Saccharomyces cerevisiae TDA7 (Topoisomerase I damage affected protein 7)

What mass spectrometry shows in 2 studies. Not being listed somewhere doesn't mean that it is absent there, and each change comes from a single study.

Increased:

  exponentially growing Saccharomyces cerevisiae W303 cells in YEPD medium at 25 °C; ubc4 deletion vs wild type: 1.3x (n=3)

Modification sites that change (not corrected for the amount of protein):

  S515 phosphorylation (P53882): Saccharomyces cerevisiae wild-type cells grown in synthetic dextrose complete medium; nitrogen starvation vs exponential growth, wild type: 3.6x higher (n=6)
  S564 phosphorylation (P53882): Saccharomyces cerevisiae wild-type cells grown in synthetic dextrose complete medium; nitrogen starvation vs exponential growth, wild type: 2.9x lower (n=6)
  S628 phosphorylation (P53882): Saccharomyces cerevisiae wild-type cells grown in synthetic dextrose complete medium; nitrogen starvation vs exponential growth, wild type: 1.6x lower (n=6)